## acot9.1, Acyl-CoA thioesterase 9, tandem duplicate 1 in Danio rerio

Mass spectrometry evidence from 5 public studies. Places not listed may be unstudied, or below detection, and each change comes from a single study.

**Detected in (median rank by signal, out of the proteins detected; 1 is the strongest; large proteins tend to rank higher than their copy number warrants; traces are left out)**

* ventricle  no. 1000 of 5000 (1 study)
* PAC2 cells  no. 1300 of 6400 (1 study)
* sperm  no. 1200 of 4700 (1 study)
* atrium  no. 1500 of 5300 (1 study)
* embryo  no. 1900 of 3800 (1 study)
* larval trunk  no. 3100 of 5700 (1 study)